# CELE_T04F3.4, EF-hand domain-containing protein in Caenorhabditis elegans

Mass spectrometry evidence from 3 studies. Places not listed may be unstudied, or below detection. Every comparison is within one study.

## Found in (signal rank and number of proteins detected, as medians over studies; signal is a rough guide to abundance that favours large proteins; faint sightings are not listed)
* intestine  no. 1200 of 2100 (1 study)
* young adult  no. 3300 of 4900 (1 study)

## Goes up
* day 5 vs day 1 of adulthood, wild type — whole adult C. elegans worms — 3-fold (n=4)
* daf-2(e1370) vs wild type, both at day 15 of adulthood — whole adult C. elegans worms — 1.8-fold (n=4)

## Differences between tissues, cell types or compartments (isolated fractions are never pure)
* gonad vs intestine, single-worm tissue — Caenorhabditis elegans — quantified only in intestine, 1 worm (n=6)
* gonad vs intestine, tissue pooled from five worms — Caenorhabditis elegans — quantified only in intestine, 5 worms (n=4)
* gonad vs intestine — Caenorhabditis elegans — quantified only in intestine (n=3)